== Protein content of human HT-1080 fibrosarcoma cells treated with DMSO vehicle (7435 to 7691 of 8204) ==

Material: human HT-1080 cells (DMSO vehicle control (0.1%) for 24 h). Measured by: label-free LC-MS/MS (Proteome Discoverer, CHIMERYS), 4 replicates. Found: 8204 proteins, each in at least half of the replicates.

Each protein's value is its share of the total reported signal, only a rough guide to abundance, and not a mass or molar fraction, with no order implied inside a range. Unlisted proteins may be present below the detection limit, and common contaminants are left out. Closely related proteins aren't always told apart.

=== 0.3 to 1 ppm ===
ABCA2
ABHD18
ADAM22
ADAT1
ADCK5
ADIPOR1
ALKBH3
AMACR
ANKRD26
ANOS1
APLF
APPBP2
ARHGAP27
ARHGEF10L
ARL14EP
ASB9
ASNSD1
ASS1
ATG4A
ATP1A4
ATP7B
ATXN7L3
AXIN1
BCL6
BCLAF3
BICC1
BIRC5
BMP1
BRAF
BRF1
BSDC1
BTBD1
BTBD10
BTRC
CA13
CA9
CASP1
CCDC28A
CCDC61
CCDC71
CCDC80
CCDC88C
CCM2
CDC7
CEP120
CEP78
CFI
CLEC3B
CLK4
CLUAP1
COCH
COL2A1
CRTC1
CSF1
CSNK1G2
CTSC
CUEDC1
CYTH1
DALRD3
DCDC2
DCLRE1A
DCUN1D4
DENND4B
DHRS3
DMWD
DSE
DUS1L
EEPD1
ENTPD4
EPHA4
ETS2
FAH
FAM120C
FAM210B
FAM3B
FAM98C
FANCA
FAT4
FBN2
FCGRT
FLRT3
FOXP1
GAB1
GARRE1
GLYCTK
GMIP
GNG4
GPBP1L1
GPSM2
GUCY1B1
HAUS1
HELQ
HEPACAM
HEXIM2
HNRNPCL2
HOXB6
HOXB7
HOXC5
IFT140
IFT22
IFT57
IFT80
IGFBP1
IRF9
ITGB3BP
JADE2
JAK2
KCTD6
KDM5D
KIZ
KLF12
KLF2
KLF6
KLHDC2
KLHL22
KLHL26
KMT5B
KRT7
KSR1
KYNU
LIPC
LRRC20
MAFK
MAP3K11
MAP3K6
MAP4K2
MAPK12
MDM2
METTL18
MFAP3
MICA
MIGA2
MMACHC
MT-CO1
MVB12B
MYH16
NACA4P
NAPB
NEDD9
NES
NFATC3
NFKBIL1
NIN
NRIP3
OSBPL7
OXLD1
PABPC1L
PCGF3
PDE3B
PEX26
PEX7
PHF20
PHLPP1
PKNOX1
PLCD1
PLPP6
POLH
PPFIBP2
PPIP5K1
PPP1R3D
PRELID1
PRKAA2
PROC
PROX1
PRR3
PRXL2B
PTER
PYCARD
RAB3IL1
RALGPS2
RANGRF
RBBP8
REX1BD
RGPD8
RGS14
SASH1
SCAPER
SELENOI
SETD6
SH2B3
SH3BGRL2
SHANK2
SHARPIN
SHFL
SIKE1
SIRT7
SLBP
SLC19A2
SLC25A30
SLC35C2
SLC35G2
SLC9B2
SLCO4C1
SMIM7
SOAT2
SORBS1
SPATA2
SPHK2
SSH1
ST3GAL1
STARD10
STK32C
STMN3
SUPT3H
SYNM
TATDN2
TBC1D22B
TBC1D31
TEPSIN
TFAP2C
TFPI
TIMP3
TJP3
TLCD1
TMC6
TMC7
TMCO6
TMEM120B
TMOD1
TRAF3
TRIM8
TRMT10A
TRMT12
TSKU
TTC39B
TUFT1
UBE2F
UBN2
ULK1
UPF3A
USP30
USP37
USP38
USP53
VEGFC
VPS37C
WDR35
WWP1
YAE1
YIPF1
ZBED4
ZBED5
ZBTB14
ZBTB24
ZBTB44
ZDHHC8
ZFP36L2
ZFTRAF1
ZMAT3
ZMIZ2
ZNF121
ZNF276
ZNF3
ZNF324
ZNF507
ZNF799
ZSWIM5